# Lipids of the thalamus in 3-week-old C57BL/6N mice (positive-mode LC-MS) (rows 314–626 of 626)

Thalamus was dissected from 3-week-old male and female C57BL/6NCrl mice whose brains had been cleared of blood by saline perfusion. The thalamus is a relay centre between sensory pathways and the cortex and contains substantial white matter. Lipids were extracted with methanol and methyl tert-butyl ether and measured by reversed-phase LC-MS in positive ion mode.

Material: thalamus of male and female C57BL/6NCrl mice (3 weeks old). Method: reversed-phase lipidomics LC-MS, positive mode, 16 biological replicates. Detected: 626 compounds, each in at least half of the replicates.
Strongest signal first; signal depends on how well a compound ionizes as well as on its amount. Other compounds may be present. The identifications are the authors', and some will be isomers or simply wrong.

compound	detected in
LPC 20:4	16/16
Cer 18:1;O2/22:0	16/16
TG 18:0_22:6_22:6	16/16
SHexCer 18:0;O2/24:0	16/16
PE 21:1	16/16
SHexCer 18:1;O2/22:1;O	16/16
DG 18:0_22:4	16/16
DG 18:1_24:1	16/16
PC 40:4	16/16
PE 44:11	16/16
TG 18:0_18:0_20:4	16/16
PC 31:1	16/16
PE 42:9	16/16
DG 16:0_18:2	16/16
PC 22:0_20:3	16/16
PC O-42:4 or PC P-42:3	16/16
PC 15:0_18:2	16/16
PS 42:5	16/16
DG 16:0_18:0	16/16
SHexCer 18:1;O2/23:0	16/16
Cer 18:1;O2/21:0	16/16
PE 36:0	16/16
PE 16:1_22:6	16/16
PC O-42:6 or PC P-42:5	16/16
PC O-40:5 or PC P-40:4	16/16
PE P-18:0_22:0 or PE O-18:1_22:0	16/16
DG 18:0_18:0	16/16
PI-Cer d40:0;O	16/16
PC O-40:9 or PC P-40:8	16/16
SHexCer d36:2	16/16
PS 42:4	16/16
LPC 22:6	16/16
PC 32:0	16/16
PC 40:5	16/16
TG 14:0_16:0_18:1	16/16
DG 18:1_18:2	16/16
SHexCer 18:1;O2/20:0;O	16/16
HexCer 17:1;O3/24:0;O	16/16
TG O-56:13	16/16
PC O-38:0	16/16
HexCer 18:0;O2/24:2	16/16
PS 42:6	16/16
TG 16:0_16:0_20:4	16/16
PC 44:8	16/16
PE P-39:1 or PE O-39:2	16/16
PE 46:10	16/16
PC 41:7	16/16
LPE 18:1	16/16
HexCer 19:2;O2/24:0	16/16
PC 44:6	16/16
PC 29:0	16/16
SM 18:0;O2/23:0	16/16
LPC 20:1	16/16
TG 18:1_18:1_22:6	16/16
HexCer d44:2	16/16
LPE 16:0	16/16
SM 43:2;O2	16/16
PI 38:3	16/16
Cer 37:1;O2	16/16
SHexCer 18:1;O2/16:0	16/16
LPC 20:0	16/16
DG 16:0_20:3	16/16
PC 35:4	16/16
DG 20:1_20:4	16/16
TG 16:0_18:0_20:0	16/16
LPE O-18:2	16/16
TG 18:1_18:1_18:2	16/16
TG 18:0_20:4_20:4	16/16
PC 43:5	16/16
TG 16:0_18:1_22:5	16/16
PC 35:7	16/16
LPC 22:0	16/16
PC 43:1	16/16
SM 42:4;O2	16/16
LPE 17:0	16/16
PE 37:1	16/16
PI 40:4	16/16
PC 37:6	16/16
TG 18:0_18:1_20:1	16/16
PC 41:3	16/16
SM 18:2;O2/16:0	16/16
TG 18:0_18:0_22:6	16/16
DG 20:0_20:4	16/16
CE 22:6	16/16
PC 42:0	16/16
TG 18:1_20:4_22:6	16/16
DG 34:2	16/16
TG 16:0_18:2_22:6	16/16
PC 44:3	16/16
PC 15:0_20:4	16/16
PC 44:9	16/16
PC 46:4	16/16
TG 16:0_18:1_22:0	16/16
PC O-35:7 or PC P-35:6	16/16
SM 34:1;O3	16/16
PC 43:4	16/16
HexCer d46:4	16/16
LPE O-16:1 or LPE P-16:0	16/16
CAR 20:1	16/16
SM 32:1;O2	16/16
PC 17:1_18:2	16/16
PC 56:10	16/16
PC 33:1	9/16
Cer 18:0;O2/18:0	16/16
PC 52:6	16/16
PE P-39:2 or PE O-39:3	16/16
HexCer 18:2;O2/20:0	16/16
TG 18:1_18:2_22:6	16/16
PC 52:4	16/16
PC 16:0_9:0;CHO	16/16
PC 43:2	16/16
DG 18:1_22:4	16/16
CAR 12:0	16/16
TG 18:1_18:1_22:0	16/16
DG 16:0_22:4	16/16
PC 54:5	16/16
PC 46:7	16/16
PS 24:0_18:1	16/16
TG 16:0_22:4_22:6	16/16
PC 41:5	16/16
PC 37:5	16/16
PC P-40:7 or PC O-40:8	16/16
PE O-32:0	16/16
TG 18:1_18:1_24:0	16/16
Cer 18:0;O2/24:1	16/16
PC 37:3	16/16
TG 16:0_18:2_20:5	16/16
PC O-55:6 or PC P-55:5	16/16
TG 58:1	16/16
HexCer 18:1;O2/19:0	16/16
SHexCer 18:1;O2/26:1	16/16
PI 30:0	16/16
PE 41:7	16/16
CE 20:4	16/16
PS 36:3	16/16
PC 54:7	16/16
TG 18:1_22:6_22:6	16/16
PE O-41:1 or PE P-41:0	16/16
PC 52:5	16/16
TG 14:0_16:0_18:2	16/16
PI-Cer d38:4;O	16/16
DG 32:1	16/16
LPC 18:2	16/16
PE 23:1	16/16
PC 39:7	16/16
TG 16:0_18:2_18:2	16/16
CAR 20:0	16/16
TG 46:1	16/16
PC 32:3	16/16
PE 36:5	16/16
PE 38:7	16/16
TG 14:0_16:0_22:6	16/16
TG 56:0	16/16
TG 16:0_18:1_22:4	16/16
PS 44:9	16/16
TG 18:1_18:2_18:2	16/16
DG 17:0_18:1	16/16
PC 58:6	16/16
LPC 24:1	16/16
PS 34:2	16/16
CAR 18:2	16/16
HexCer 18:2;O2/23:0	16/16
TG 49:1	16/16
PC 60:6	16/16
TG 47:0	16/16
DG 18:1_26:1	16/16
LPC 16:1	16/16
CAR 14:1	16/16
TG 18:1_18:2_24:0	16/16
Cer 18:0;O2/24:0	16/16
TG 16:0_18:1_22:3	16/16
TG 18:0_18:1_20:3	16/16
Sphinganine 20:0	16/16
Cer 18:0;O2/23:0	16/16
PC 56:9	16/16
TG 44:0	16/16
TG 18:1_18:2_22:0	16/16
PC 28:4_28:4	16/16
LPC 22:1	16/16
PC 56:6	16/16
PC 46:2	16/16
TG 16:0_18:2_20:4	16/16
PS 39:6	16/16
PS 41:1	16/16
Hex2Cer 18:1;O2/18:0	14/16
PC 50:4	16/16
CAR 22:6	16/16
Cer 18:1;O2/23:0	16/16
PC 58:10	16/16
DG 17:0_20:4	16/16
PC O-43:8 or PC P-43:7	16/16
TG 18:0_18:1_22:4	16/16
PC 58:11	16/16
PC P-36:5 or PC O-36:6	16/16
Cer 18:1;O2/26:0	16/16
BMP 18:1_22:6	16/16
PC O-38:6 or PC P-38:5	16/16
PI 36:2	16/16
LPC 17:0	16/16
LPC 26:0	16/16
SM 41:2;O2	15/16
PC 46:12	16/16
TG 16:0_17:0_18:0	16/16
TG 52:5	16/16
Cer 18:2;O2/24:0	16/16
PC 45:5	15/16
LPC O-16:1	16/16
SM 33:1;O2	16/16
TG 16:0_22:5_22:6	16/16
TG 15:0_16:0_18:2	16/16
TG 46:2	16/16
PC O-40:11 or PC P-40:10	16/16
LPE 20:0	16/16
TG 18:1_18:2_18:3	16/16
TG 18:1_18:1_22:4	16/16
LPC 20:2	16/16
CL 34:1_36:2	15/16
PC 56:7	16/16
CAR 17:0	16/16
TG 16:0_17:1_18:1	16/16
TG 50:3	16/16
LPC 26:1	16/16
PC 41:0	16/16
TG 36:0	16/16
LPC 14:0	16/16
CAR 22:4	16/16
LPC 19:0	16/16
LPC 22:4	16/16
PC 43:6	16/16
TG 48:6	16/16
LPE 20:3	16/16
TG 56:7	16/16
TG 16:0_17:0_18:1	16/16
PC O-29:6 or PC P-29:5	16/16
HexCer 18:0;O2/26:1	16/16
TG 53:1	16/16
SHexCer 18:1;O2/18:0;O	11/16
SM 30:1;O2	16/16
LPC P-16:0 or LPC O-16:1	16/16
Cer 18:1;O2/24:3	16/16
TG 8:0_12:0_12:0	16/16
LPC O-18:1	16/16
TG 44:1	16/16
LPC 23:0	16/16
LPE 22:1	16/16
PE O-38:5 or PE P-38:4	13/16
TG 8:0_12:0_14:0	16/16
PC 44:0	16/16
TG 40:0	16/16
DG 18:2_20:4	16/16
PC 46:1	16/16
TG 42:0	16/16
TG 50:4	16/16
LPC 20:3/0:0	16/16
TG 14:0_15:0_16:0	16/16
PC O-44:5 or PC P-44:4	16/16
BMP 20:4_20:4	16/16
LPE 21:0	16/16
PC 60:7	15/16
CAR 15:2	16/16
Cer 20:1;O2/24:1	16/16
LPC O-18:0	16/16
TG 17:0_18:1_18:1	16/16
PI 36:5	16/16
TG 51:3	16/16
TG 48:3	16/16
LPC 15:0	16/16
PC O-31:6 or PC P-31:5	16/16
PC 39:0	16/16
LPE 20:2	16/16
Cer 18:2;O2/21:0	14/16
PC 45:7	12/16
TG 8:0_8:0_10:0	16/16
PC 35:3	16/16
DG 23:0_18:1	15/16
PC O-30:6 or PC P-30:5	16/16
LPC O-22:1 or LPC P-22:0	16/16
LPE 18:2	16/16
PC 40:8	15/16
TG 56:3	16/16
TG 17:1_18:1_18:2	15/16
TG 38:0	16/16
LPE 26:6	16/16
DG 18:2_18:2	10/16
TG 56:4	15/16
TG 56:5	16/16
LPE 24:4	16/16
TG 54:4	15/16
TG 15:0_16:1_18:2	14/16
CAR 10:0	16/16
PC O-30:7 or PC P-30:6	15/16
LPC 17:1	15/16
CE 18:4	13/16
TG 44:2	12/16
PC O-32:6 or PC P-32:5	15/16
TG O-18:0_20:0_20:1	12/16
LPE 22:2	16/16
PC O-29:7 or PC P-29:6	16/16
SM 36:3;O2	14/16
PC 48:1	12/16
TG 17:0_18:1_18:2	14/16
LPE 24:5	16/16
LPC 22:5	16/16
CAR 10:1	16/16
TG 46:3	9/16
TG 10:0_18:1_18:2	16/16
LPC O-24:0	16/16
TG 18:2_20:4_20:5	16/16
TG 18:2_20:4_20:4	12/16
TG 42:1	10/16
Sphinganine 24:0	8/16
TG 18:1_18:1_19:1	8/16
TG 56:9	16/16